LMXM_13_0110 (SURF1-like protein) in Leishmania mexicana [E9AP45]

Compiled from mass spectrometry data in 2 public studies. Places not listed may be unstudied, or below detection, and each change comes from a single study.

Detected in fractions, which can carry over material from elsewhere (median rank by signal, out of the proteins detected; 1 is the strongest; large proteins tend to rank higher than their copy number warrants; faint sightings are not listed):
• metacyclic promastigotes, flagella (Leishmania amazonensis with Leishmania mexicana with Leishmania infantum)	#1700 of 9100 (1 study)

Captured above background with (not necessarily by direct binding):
• live Leishmania mexicana promastigotes, streptavidin pull-down after click-chemistry labelling; probe 1 pull-down vs DMSO no-probe control: 2.6-fold (n=2)
• live Leishmania mexicana promastigotes, streptavidin pull-down after click-chemistry labelling; probe 2 pull-down vs DMSO no-probe control: 3.1-fold (n=2)